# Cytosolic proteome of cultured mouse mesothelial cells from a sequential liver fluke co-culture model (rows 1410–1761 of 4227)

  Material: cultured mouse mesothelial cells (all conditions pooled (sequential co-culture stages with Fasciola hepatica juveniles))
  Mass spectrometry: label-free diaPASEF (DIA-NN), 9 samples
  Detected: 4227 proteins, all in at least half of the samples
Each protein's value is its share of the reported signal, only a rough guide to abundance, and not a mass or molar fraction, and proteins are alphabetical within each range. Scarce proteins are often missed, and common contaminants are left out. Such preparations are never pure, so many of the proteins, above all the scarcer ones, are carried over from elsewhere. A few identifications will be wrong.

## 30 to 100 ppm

| Symbol | Description | Known location |
| --- | --- | --- |
| Abi1 | Abl interactor 1 | cytoplasm and nucleus |
| Ace | Angiotensin-converting enzyme | cell membrane and cytoplasm |
| Acin1 | Apoptotic chromatin condensation inducer in the nucleus | nucleus and nucleoplasm |
| Aco2 | Aconitate hydratase, mitochondrial | mitochondrion |
| Acot5 | Acyl-coenzyme A thioesterase 5 | peroxisome |
| Acss2 | Acetyl-coenzyme A synthetase, cytoplasmic | cytoplasm and cytosol |
| Actr1a | Alpha-centractin | cytoplasm and cytoskeleton |
| Add3 | Gamma-adducin | cytoplasm and cytoskeleton |
| Adprs | ADP-ribosylhydrolase ARH3 | nucleus and cytoplasm |
| Akap8 | A-kinase anchor protein 8 | nucleus and nucleolus |
| Akt1s1 | Proline-rich AKT1 substrate 1 | cytoplasm and cytosol |
| Anapc2 | Anaphase-promoting complex subunit 2 |  |
| Anapc4 | Anaphase-promoting complex subunit 4 | nucleus |
| Ankfy1 | Rabankyrin-5 | cytoplasm and endosome membrane |
| Ankrd17 | Ankyrin repeat domain-containing protein 17 | cytoplasm and nucleus |
| Ap3d1 | AP-3 complex subunit delta-1 | cytoplasm and Golgi |
| Ap3m1 | AP-3 complex subunit mu-1 | Golgi and cytoplasmic vesicle membrane |
| Api5 | Apoptosis inhibitor 5 | nucleus and cytoplasm |
| Apip | Methylthioribulose-1-phosphate dehydratase | cytoplasm |
| Appl1 | DCC-interacting protein 13-alpha | early endosome membrane and nucleus |
| Araf/Braf/Raf1 | Serine/threonine-protein kinase A-Raf |  |
| Arhgap18 | Rho GTPase-activating protein 18 | cytoplasm |
| Arhgef1 | Rho guanine nucleotide exchange factor 1 | cytoplasm and membrane |
| Arih1 | E3 ubiquitin-protein ligase ARIH1 | cytoplasm and nucleus |
| Arl2bp | ADP-ribosylation factor-like protein 2-binding protein | cytoplasm and mitochondrion |
| Armc8 | Armadillo repeat-containing protein 8 | nucleus and cytoplasm |
| Arpin | Arpin | cell projection and lamellipodium |
| Ascc2 | Activating signal cointegrator 1 complex subunit 2 | nucleus |
| Asf1a | Histone chaperone ASF1A | nucleus and chromosome |
| Aspscr1 | Tether containing UBX domain for GLUT4 | endomembrane system and endoplasmic reticulum |
| Atox1 | Copper transport protein ATOX1 |  |
| Atp6v1c1 | V-type proton ATPase subunit C 1 | cytoplasmic vesicle and secretory vesicle |
| Atp6v1f | V-type proton ATPase subunit F | cytoplasmic vesicle and secretory vesicle |
| Atp6v1g1 | V-type proton ATPase subunit G 1 | apical cell membrane |
| Atxn2 | Ataxin-2 | cytoplasm |
| Baiap2 | BAR/IMD domain-containing adapter protein 2 | cytoplasm and membrane |
| Bax | Apoptosis regulator BAX | mitochondrion and cytoplasm |
| Bicd2 | Protein bicaudal D homolog 2 | Golgi and cytoplasm |
| Birc6 | Dual E2 ubiquitin-conjugating enzyme/E3 ubiquitin-protein ligase BIRC6 | Golgi and endosome |
| Bop1 | Ribosome biogenesis protein BOP1 | nucleus and nucleolus |
| Bpgm | Bisphosphoglycerate mutase |  |
| Bpnt1 | 3'(2'),5'-bisphosphate nucleotidase 1 |  |
| Brd2 | Bromodomain-containing protein 2 | nucleus and chromosome |
| Bud23 | 18S rRNA (guanine-N(7))-methyltransferase | nucleus and nucleoplasm |
| Bysl | Bystin | cytoplasm and nucleus |
| Camk1 | Calcium/calmodulin-dependent protein kinase type 1 | cytoplasm and nucleus |
| Camk2g | Calcium/calmodulin-dependent protein kinase type II subunit gamma | sarcoplasmic reticulum membrane |
| Cbl | E3 ubiquitin-protein ligase CBL | cytoplasm and cell membrane |
| Cd44 | CD44 antigen | cell membrane and cell projection |
| Cdc123 | Translation initiation factor eIF2 assembly protein | cytoplasm |
| Cdc23 | Cell division cycle protein 23 homolog |  |
| Cdk18 | Cyclin-dependent kinase 18 |  |
| Cdk2 | Cyclin-dependent kinase 2 | cytoplasm and cytoskeleton |
| Cdk7 | Cyclin-dependent kinase 7 | nucleus and cytoplasm |
| Ces1d | Carboxylesterase 1D | endoplasmic reticulum and cytoplasm |
| Ces2c | Acylcarnitine hydrolase | microsome and endoplasmic reticulum |
| Cetn3 | Centrin-3 | cytoplasm and cytoskeleton |
| Chmp1a | Charged multivesicular body protein 1a | cytoplasm and endosome membrane |
| Chmp2b | Charged multivesicular body protein 2b | cytoplasm and cytosol |
| Chrac1 | Chromatin accessibility complex protein 1 | nucleus |
| Ciapin1 | Anamorsin | cytoplasm and nucleus |
| Clip1 | CAP-Gly domain-containing linker protein 1 | cytoplasm and cytoskeleton |
| Cnot3 | CCR4-NOT transcription complex subunit 3 | nucleus and cytoplasm |
| Cnpy3 | Protein canopy homolog 3 | endoplasmic reticulum |
| Cobll1 | Cordon-bleu protein-like 1 |  |
| Commd2 | COMM domain-containing protein 2 | cytoplasm |
| Commd3 | COMM domain-containing protein 3 | cytoplasm and nucleus |
| Cope | Coatomer subunit epsilon | cytoplasm and Golgi |
| Cops7a | COP9 signalosome complex subunit 7a | cytoplasm and nucleus |
| Cops8 | COP9 signalosome complex subunit 8 | cytoplasm and nucleus |
| Cpox | Oxygen-dependent coproporphyrinogen-III oxidase, mitochondrial | mitochondrion |
| Cpped1 | Serine/threonine-protein phosphatase CPPED1 | cytoplasm |
| Crkl | Crk-like protein |  |
| Csk | Tyrosine-protein kinase CSK | cytoplasm and cell membrane |
| Csnk1a1 | Casein kinase I isoform alpha | cytoplasm and cytoskeleton |
| Csrp1 | Cysteine and glycine-rich protein 1 | nucleus |
| Cstf1 | Cleavage stimulation factor subunit 1 | nucleus |
| Cstf2t | Cleavage stimulation factor subunit 2 tau variant | nucleus |
| Ctbp2 | C-terminal-binding protein 2 | nucleus and synapse |
| Ctr9 | RNA polymerase-associated protein CTR9 homolog | nucleus |
| Ctsa | Lysosomal protective protein | lysosome |
| Ctsd | Cathepsin D | lysosome and melanosome |
| Cul3 | Cullin-3 | nucleus and Golgi |
| Cwc15 | Spliceosome-associated protein CWC15 homolog | nucleus |
| Cyfip1 | Cytoplasmic FMR1-interacting protein 1 | cytoplasm and perinuclear region |
| Cyp3a13 | Cytochrome P450 3A13 | endoplasmic reticulum and microsome membrane |
| Dbr1 | Lariat debranching enzyme | nucleus |
| Dctn4 | Dynactin subunit 4 | cytoplasm and cytoskeleton |
| Ddx20 | Probable ATP-dependent RNA helicase DDX20 | cytoplasm and nucleus |
| Ddx39b | Spliceosome RNA helicase Ddx39b | nucleus and cytoplasm |
| Dera | Deoxyribose-phosphate aldolase | cytoplasm and cytoplasmic granule |
| Dhps | Deoxyhypusine synthase |  |
| Dhx29 | ATP-dependent RNA helicase DHX29 | cytoplasm |
| Dhx36 | ATP-dependent DNA/RNA helicase DHX36 | nucleus and cytoplasm |
| Diaph1 | Protein diaphanous homolog 1 | cell membrane and cell projection |
| Dlst | Dihydrolipoyllysine-residue succinyltransferase component of 2-oxoglutarate dehydrogenase complex, mitochondrial | mitochondrion and nucleus |
| Dnaaf5 | Dynein axonemal assembly factor 5 | cytoplasm and cytoplasmic granule |
| Dnah17 | Dynein axonemal heavy chain 17 | cytoplasm and cytoskeleton |
| Dnajb1 | DnaJ homolog subfamily B member 1 | cytoplasm and nucleus |
| Dock7 | Dedicator of cytokinesis protein 7 | cell projection and axon |
| Dpp9 | Dipeptidyl peptidase 9 | cytoplasm and cytosol |
| Dsp | Desmoplakin | cell junction and desmosome |
| Dus3l | tRNA-dihydrouridine(47) synthase [NAD(P)(+)]-like |  |
| Dusp3 | Dual specificity protein phosphatase 3 | nucleus and cytoplasm |
| Dync1i2 | Cytoplasmic dynein 1 intermediate chain 2 | cytoplasm and cytoskeleton |
| Eif1a | Eukaryotic translation initiation factor 1A | cytoplasm |
| Eif2d | Eukaryotic translation initiation factor 2D | cytoplasm |
| Eipr1 | EARP and GARP complex-interacting protein 1 | Golgi |
| Elac2 | Zinc phosphodiesterase ELAC protein 2 | mitochondrion and nucleus |
| Emc8 | ER membrane protein complex subunit 8 | endoplasmic reticulum |
| Eml4 | Echinoderm microtubule-associated protein-like 4 | cytoplasm and cytoskeleton |
| Enoph1 | Enolase-phosphatase E1 | cytoplasm and nucleus |
| Ephx1 | Epoxide hydrolase 1 | microsome membrane and endoplasmic reticulum |
| Epm2aip1 | EPM2A-interacting protein 1 | endoplasmic reticulum |
| Eppk1 | Epiplakin | cytoplasm and cytoskeleton |
| Ero1a | ERO1-like protein alpha | endoplasmic reticulum and Golgi |
| Erp29 | Endoplasmic reticulum resident protein 29 | endoplasmic reticulum and melanosome |
| Ethe1 | Persulfide dioxygenase ETHE1, mitochondrial | cytoplasm and nucleus |
| Exosc5 | Exosome complex component RRP46 | nucleus and nucleolus |
| Exosc6 | Exosome complex component MTR3 | cytoplasm and nucleus |
| Fabp5 | Fatty acid-binding protein 5 | cytoplasm and nucleus |
| Faf1 | FAS-associated factor 1 | nucleus |
| Fam136a | Protein FAM136A |  |
| Fhl2 | Four and a half LIM domains protein 2 | cytoplasm and nucleus |
| Fn3krp | Ketosamine-3-kinase |  |
| Frk | Tyrosine-protein kinase FRK | cytoplasm and nucleus |
| Fth1 | Ferritin heavy chain | cytoplasm and cytoplasmic vesicle |
| Fyco1 | FYVE and coiled-coil domain-containing protein 1 | cytoplasmic vesicle and autophagosome |
| Galt | Galactose-1-phosphate uridylyltransferase |  |
| Gbf1 | Golgi-specific brefeldin A-resistance guanine nucleotide exchange factor 1 | Golgi and endoplasmic reticulum |
| Gemin5 | Gem-associated protein 5 | nucleus and nucleoplasm |
| Gigyf2 | GRB10-interacting GYF protein 2 |  |
| Gins3 | DNA replication complex GINS protein PSF3 | nucleus and chromosome |
| Git1 | ARF GTPase-activating protein GIT1 | cytoplasm and presynapse |
| Glmn | Glomulin |  |
| Gnai2 | Guanine nucleotide-binding protein G(i) subunit alpha-2 | cytoplasm and cytoskeleton |
| Gnas | Guanine nucleotide-binding protein G(s) subunit alpha isoforms XLas | cell membrane and apical cell membrane |
| Gnpda1 | Glucosamine-6-phosphate deaminase 1 | cytoplasm |
| Golga3 | Golgin subfamily A member 3 | cytoplasm and Golgi |
| Golgb1 | Golgin B1 |  |
| Grhpr | Glyoxylate reductase/hydroxypyruvate reductase |  |
| Grk2 | Beta-adrenergic receptor kinase 1 | cytoplasm and cell membrane |
| Gtf2a1 | Transcription initiation factor IIA subunit 1 | nucleus |
| Gtf2b | Transcription initiation factor IIB | nucleus and chromosome |
| Gtf2f1 | General transcription factor IIF subunit 1 | nucleus |
| Gtpbp4 | GTP-binding protein 4 | nucleus and nucleolus |
| Guk1 | Guanylate kinase | photoreceptor inner segment and cytoplasm |
| Gusb | Beta-glucuronidase | lysosome and endoplasmic reticulum |
| Gys1 | Glycogen [starch] synthase, muscle |  |
| Hadh | Hydroxyacyl-coenzyme A dehydrogenase, mitochondrial | mitochondrion and nucleus |
| Hcfc1 | Host cell factor 1 | nucleus and cytoplasm |
| Hdgfl2 | Hepatoma-derived growth factor-related protein 2 | cytoplasm and nucleus |
| Hip1 | Huntingtin-interacting protein 1 | cytoplasm and nucleus |
| Hnrnph2 | Heterogeneous nuclear ribonucleoprotein H2 | nucleus and nucleoplasm |
| Hnrnpul1 | Heterogeneous nuclear ribonucleoprotein U-like protein 1 | nucleus |
| Hspa9 | Stress-70 protein, mitochondrial | mitochondrion and nucleus |
| Iah1 | Isoamyl acetate-hydrolyzing esterase 1 homolog |  |
| Idh3a | Isocitrate dehydrogenase [NAD] subunit alpha, mitochondrial | mitochondrion |
| Ilkap | Integrin-linked kinase-associated serine/threonine phosphatase 2C | cytoplasm |
| Impa2 | Inositol monophosphatase 2 | cytoplasm |
| Ist1 | IST1 homolog | cytoplasmic vesicle and cytoplasm |
| Itgb1 | Integrin beta-1 | cell membrane and cell projection |
| Itpa | Inosine triphosphate pyrophosphatase | cytoplasm |
| Ivns1abp | Influenza virus NS1A-binding protein homolog | cytoplasm and cytoskeleton |
| Jmjd6 | Bifunctional arginine demethylase and lysyl-hydroxylase JMJD6 | nucleus and nucleoplasm |
| Katnal1/Katna1 | Katanin p60 ATPase-containing subunit A-like 1 | cytoplasm and cytoskeleton |
| Klc1 | Kinesin light chain 1 | cell projection and growth cone |
| Klhdc4 | Kelch domain-containing protein 4 |  |
| Kpna4 | Importin subunit alpha-3 | cytoplasm and nucleus |
| Lancl1 | Glutathione S-transferase LANCL1 | cytoplasm and cell membrane |
| Larp4b | La-related protein 4B | cytoplasm and cytosol |
| Larp7 | La-related protein 7 | nucleus and nucleoplasm |
| Lig1 | DNA ligase 1 | nucleus |
| Lin7c | Protein lin-7 homolog C | cell membrane and basolateral cell membrane |
| Lsm2 | U6 snRNA-associated Sm-like protein LSm2 | nucleus |
| Lysmd2 | LysM and putative peptidoglycan-binding domain-containing protein 2 |  |
| Macf1 | Microtubule-actin cross-linking factor 1, isoforms 1/2/3/4 | cytoplasm and cytoskeleton |
| Map1lc3b | Microtubule-associated protein 1 light chain 3 beta | cytoplasmic vesicle and autophagosome membrane |
| Map2k2 | Dual specificity mitogen-activated protein kinase kinase 2 | cytoplasm and membrane |
| Marcks | Myristoylated alanine-rich C-kinase substrate | cell membrane and cytoplasm |
| Mat2b | Methionine adenosyltransferase 2 subunit beta |  |
| Mical1 | [F-actin]-monooxygenase MICAL1 | cytoplasm and cytoskeleton |
| Mlkl | Mixed lineage kinase domain-like protein | cytoplasm and cell membrane |
| Mob4 | MOB-like protein phocein | cytoplasm and perinuclear region |
| Mov10 | Putative helicase MOV-10 | cytoplasm and p-body |
| Mrto4 | mRNA turnover protein 4 homolog | nucleus and nucleolus |
| Mtr | Methionine synthase | cytoplasm |
| Mydgf | Myeloid-derived growth factor | secreted and endoplasmic reticulum |
| Myo1e | Unconventional myosin-Ie | cytoplasm and cell junction |
| Naa20 | N-alpha-acetyltransferase 20 | cytoplasm and nucleus |
| Nae1 | NEDD8-activating enzyme E1 regulatory subunit | cell membrane |
| Naga | Alpha-N-acetylgalactosaminidase | lysosome |
| Nat10 | RNA cytidine acetyltransferase | nucleus and nucleolus |
| Necap1 | Adaptin ear-binding coat-associated protein 1 | cytoplasmic vesicle and clathrin-coated vesicle membrane |
| Necap2 | Adaptin ear-binding coat-associated protein 2 | cytoplasmic vesicle and clathrin-coated vesicle membrane |
| Nek7 | Serine/threonine-protein kinase Nek7 | nucleus and cytoplasm |
| Nemf | Ribosome quality control complex subunit NEMF | cytoplasm and cytosol |
| Nfyb | Nuclear transcription factor Y subunit beta | nucleus |
| Nfyc | Nuclear transcription factor Y subunit gamma | nucleus |
| Nhlrc2 | NHL repeat-containing protein 2 | cytoplasm and cytosol |
| Niban2 | Protein Niban 2 | cytoplasm and cytosol |
| Nif3l1 | NIF3-like protein 1 | cytoplasm and nucleus |
| Nit2 | Omega-amidase NIT2 | cytoplasm |
| Noc2l | Nucleolar complex protein 2 homolog | nucleus and nucleoplasm |
| Nol10 | Nucleolar protein 10 | nucleus and nucleolus |
| Nop16 | Nucleolar protein 16 | nucleus and nucleolus |
| Nos3 | Nitric oxide synthase 3 | membrane and caveola |
| Nras/Kras/Hras | GTPase NRas | cell membrane and Golgi |
| Nrf1 | Nuclear respiratory factor 1 | nucleus |
| Nt5c2 | Cytosolic purine 5'-nucleotidase | cytoplasm and cytosol |
| Nucb2 | Nucleobindin-2 | cytoplasm and perikaryon |
| Nudcd1 | NudC domain-containing protein 1 | cytoplasm and nucleus |
| Nudcd3 | NudC domain-containing protein 3 |  |
| Numa1 | Nuclear mitotic apparatus protein 1 | nucleus and nucleoplasm |
| Nxf1 | Nuclear RNA export factor 1 | nucleus and nucleoplasm |
| Otud6b | Deubiquitinase OTUD6B |  |
| P4ha1 | Prolyl 4-hydroxylase subunit alpha-1 | endoplasmic reticulum |
| Paf1 | RNA polymerase II-associated factor 1 homolog | nucleus |
| Pak1ip1 | p21-activated protein kinase-interacting protein 1 | nucleus and nucleolus |
| Pakap | Paralemmin A kinase anchor protein |  |
| Paox | Peroxisomal N(1)-acetyl-spermine/spermidine oxidase | peroxisome and cytoplasm |
| Papola | Poly(A) polymerase alpha | nucleus |
| Parp1 | Poly [ADP-ribose] polymerase 1 | chromosome and nucleus |
| Parp12 | Protein mono-ADP-ribosyltransferase PARP12 | nucleus and Golgi |
| Parva | Alpha-parvin | cell junction and focal adhesion |
| Patl1 | Protein PAT1 homolog 1 | cytoplasm and p-body |
| Pcyt1a | Choline-phosphate cytidylyltransferase A | cytoplasm and cytosol |
| Pef1 | Peflin | cytoplasm and endoplasmic reticulum |
| Phf6 | PHD finger protein 6 | nucleus and nucleolus |
| Phldb1 | Pleckstrin homology-like domain family B member 1 |  |
| Picalm | Phosphatidylinositol-binding clathrin assembly protein | cell membrane and membrane |
| Pin1 | Peptidyl-prolyl cis-trans isomerase NIMA-interacting 1 | nucleus and cytoplasm |
| Pip4k2c | Phosphatidylinositol 5-phosphate 4-kinase type-2 gamma | endoplasmic reticulum and cytoplasm |
| Pmm1 | Phosphomannomutase 1 | cytoplasm |
| Pofut1 | GDP-fucose protein O-fucosyltransferase 1 | endoplasmic reticulum |
| Pole3 | DNA polymerase epsilon subunit 3 | nucleus |
| Polr1a | DNA-directed RNA polymerase I subunit RPA1 | nucleus and nucleolus |
| Polr1f | DNA-directed RNA polymerase I subunit RPA43 | nucleus and nucleolus |
| Polr2l | DNA-directed RNA polymerases I, II, and III subunit RPABC5 | nucleus and nucleolus |
| Polr3f | DNA-directed RNA polymerase III subunit RPC6 | nucleus |
| Ppcs | Phosphopantothenate--cysteine ligase |  |
| Ppig | Peptidyl-prolyl cis-trans isomerase G | nucleus |
| Ppp1cc | Serine/threonine-protein phosphatase PP1-gamma catalytic subunit | cytoplasm and nucleus |
| Ppp2ca | Serine/threonine-protein phosphatase 2A catalytic subunit alpha isoform | cytoplasm and nucleus |
| Ppp2r5c | Serine/threonine-protein phosphatase 2A 56 kDa regulatory subunit gamma isoform | nucleus and chromosome |
| Ppp2r5e | Serine/threonine-protein phosphatase 2A 56 kDa regulatory subunit epsilon isoform | cytoplasm |
| Pqbp1 | Polyglutamine-binding protein 1 | nucleus and cytoplasmic granule |
| Prkag1 | 5'-AMP-activated protein kinase subunit gamma-1 |  |
| Prkcd | Protein kinase C delta type | cytoplasm and perinuclear region |
| Prorsd1 | Prolyl-tRNA synthetase associated domain-containing protein 1 |  |
| Prpf3 | U4/U6 small nuclear ribonucleoprotein Prp3 | nucleus |
| Prpf4 | U4/U6 small nuclear ribonucleoprotein Prp4 | nucleus |
| Psap | Prosaposin | secreted and lysosome |
| Psme4 | Proteasome activator complex subunit 4 | cytoplasm and cytosol |
| Psmg3 | Proteasome assembly chaperone 3 |  |
| Ptbp1 | Polypyrimidine tract-binding protein 1 | nucleus |
| Ptbp3 | Polypyrimidine tract-binding protein 3 |  |
| Ptk2 | Focal adhesion kinase 1 | cell junction and focal adhesion |
| Pum1 | Pumilio homolog 1 | cytoplasm and p-body |
| Pura | Transcriptional activator protein Pur-alpha | nucleus |
| Pus1 | Pseudouridylate synthase 1 homolog | nucleus and cytoplasm |
| Pus7 | Pseudouridylate synthase 7 homolog | nucleus |
| Qtrt1 | Queuine tRNA-ribosyltransferase catalytic subunit 1 | cytoplasm and mitochondrion |
| Rab10 | Ras-related protein Rab-10 | cytoplasmic vesicle membrane and Golgi |
| Rab18 | Ras-related protein Rab-18 | endoplasmic reticulum and Golgi |
| Rab33b | Ras-related protein Rab-33B | Golgi and preautophagosomal structure membrane |
| Rab35 | Ras-related protein Rab-35 | cell membrane and membrane |
| Rab3gap2 | Rab3 GTPase-activating protein non-catalytic subunit | cytoplasm and endoplasmic reticulum |
| Rad23a | UV excision repair protein RAD23 homolog A | nucleus |
| Rae1 | mRNA export factor | cytoplasm and nucleus |
| Raly | RNA-binding protein Raly | nucleus |
| Rbbp9 | Serine hydrolase RBBP9 |  |
| Rbm12 | RNA-binding protein 12 | nucleus |
| Rela | Transcription factor p65 | nucleus and cytoplasm |
| Rfc5 | Replication factor C subunit 5 | nucleus |
| Rnaseh2b | Ribonuclease H2 subunit B | nucleus |
| Rnaseh2c | Ribonuclease H2 subunit C | nucleus |
| Rpl37 | Large ribosomal subunit protein eL37 | cytoplasm |
| Rrp12 | RRP12-like protein | nucleus and nucleolus |
| Rtf1 | RNA polymerase-associated protein RTF1 homolog | nucleus and nucleoplasm |
| S100a11 | Protein S100-A11 | cytoplasm and nucleus |
| S100a4 | Protein S100-A4 | secreted and nucleus |
| Sart1 | U4/U6.U5 tri-snRNP-associated protein 1 | nucleus |
| Sbds | Ribosome maturation protein SBDS | cytoplasm and nucleus |
| Sccpdh | Saccharopine dehydrogenase-like oxidoreductase |  |
| Septin11 | Septin-11 | cytoplasm and cytoskeleton |
| Serpinb9 | Leukocyte elastase inhibitor |  |
| Sf1 | Splicing factor 1 | nucleus |
| Sf3a2 | Splicing factor 3A subunit 2 | nucleus |
| Sfpq | Splicing factor, proline- and glutamine-rich | nucleus and cytoplasm |
| Sh3pxd2b | SH3 and PX domain-containing protein 2B | cytoplasm and cell projection |
| Skic2 | Superkiller complex protein 2 | nucleus and cytoplasm |
| Skic3 | Superkiller complex protein 3 | cytoplasm and nucleus |
| Slc25a4/Slc25a5 | ADP/ATP translocase 1 | mitochondrion and membrane |
| Slc3a2 | Amino acid transporter heavy chain SLC3A2 | apical cell membrane and cell membrane |
| Smarca5 | SWI/SNF-related matrix-associated actin-dependent regulator of chromatin subfamily A member 5 | nucleus and chromosome |
| Smarce1 | SWI/SNF-related matrix-associated actin-dependent regulator of chromatin subfamily E member 1 | nucleus |
| Smu1 | WD40 repeat-containing protein SMU1 | cytoplasm and nucleus |
| Snap29 | Synaptosomal-associated protein 29 | cytoplasm and Golgi |
| Snrpf | Small nuclear ribonucleoprotein F | cytoplasm and cytosol |
| Snupn | Snurportin-1 | nucleus and cytoplasm |
| Snx4 | Sorting nexin-4 | early endosome and early endosome membrane |
| Snx5 | Sorting nexin-5 | endosome and early endosome |
| Sod2 | Superoxide dismutase [Mn], mitochondrial | mitochondrion |
| Spr | Sepiapterin reductase | cytoplasm |
| Srpk2 | SRSF protein kinase 2 | cytoplasm and nucleus |
| Ssu72 | RNA polymerase II subunit A C-terminal domain phosphatase SSU72 | nucleus and cytoplasm |
| Stk38 | Serine/threonine-protein kinase 38 | nucleus and cytoplasm |
| Stk39 | STE20/SPS1-related proline-alanine-rich protein kinase | cytoplasm and nucleus |
| Stub1 | E3 ubiquitin-protein ligase CHIP | cytoplasm and nucleus |
| Tatdn1 | Deoxyribonuclease TATDN1 | nucleus |
| Thoc3 | THO complex subunit 3 | nucleus |
| Tial1 | Nucleolysin TIAR | nucleus and cytoplasm |
| Tnpo2 | Transportin-2 | cytoplasm and nucleus |
| Top2a | DNA topoisomerase 2-alpha | cytoplasm and nucleus |
| Trip10 | Cdc42-interacting protein 4 | cytoplasm and cytoskeleton |
| Trmt1 | tRNA (guanine(26)-N(2))-dimethyltransferase | mitochondrion and nucleus |
| Trmt5 | tRNA (guanine(37)-N(1))-methyltransferase | mitochondrion and nucleus |
| Trub1 | Pseudouridylate synthase TRUB1 | nucleus and cytoplasm |
| Tsc22d1 | TSC22 domain family protein 1 | cytoplasm and nucleus |
| Tsen34 | tRNA-splicing endonuclease subunit Sen34 | nucleus and nucleolus |
| Tsg101 | Tumor susceptibility gene 101 protein | cytoplasm and early endosome membrane |
| Ttc27 | Tetratricopeptide repeat protein 27 |  |
| Twsg1 | Twisted gastrulation protein homolog 1 | secreted |
| Txlna | Alpha-taxilin |  |
| Ubash3b | Ubiquitin-associated and SH3 domain-containing protein B | cytoplasm and nucleus |
| Ube2c | Ubiquitin-conjugating enzyme E2 C |  |
| Ube2r2 | Ubiquitin-conjugating enzyme E2 R2 |  |
| Ube2s | Ubiquitin-conjugating enzyme E2 S |  |
| Ube3a | Ubiquitin-protein ligase E3A | cytoplasm and nucleus |
| Ube4a | Ubiquitin conjugation factor E4 A | cytoplasm |
| Ubl4a | Ubiquitin-like protein 4A | cytoplasm and cytosol |
| Ubl7 | Ubiquitin-like protein 7 |  |
| Ubtf | Nucleolar transcription factor 1 | nucleus and nucleolus |
| Uckl1 | Uridine-cytidine kinase-like 1 | cytoplasm and nucleus |
| Uggt1 | UDP-glucose:glycoprotein glucosyltransferase 1 | endoplasmic reticulum |
| Uprt | Uracil phosphoribosyltransferase homolog | cytoplasm and nucleus |
| Usp24 | Ubiquitin carboxyl-terminal hydrolase 24 |  |
| Vps26b | Vacuolar protein sorting-associated protein 26B | cytoplasm and membrane |
| Washc5 | WASH complex subunit 5 | cytoplasm and cytosol |
| Wasl | Actin nucleation-promoting factor WASL | cytoplasm and cytoskeleton |
| Wdr37 | WD repeat-containing protein 37 | cytoplasm and nucleus |
| Wdr48 | WD repeat-containing protein 48 | nucleus and cytoplasm |
| Wdr5 | WD repeat-containing protein 5 | nucleus |
| Wdr70 | WD repeat-containing protein 70 |  |
| Wdr82 | WD repeat-containing protein 82 | nucleus and chromosome |
| Wipf1 | WAS/WASL-interacting protein family member 1 | cytoplasmic vesicle and cytoplasm |
| Xrn2 | 5'-3' exoribonuclease 2 | nucleus and nucleolus |
| Ythdc1 | YTH domain-containing protein 1 | nucleus |
| Zbtb8os | Protein archease |  |
| Zc3hc1 | Zinc finger C3HC-type protein 1 | nucleus |
| Znhit6 | Box C/D snoRNA protein 1 |  |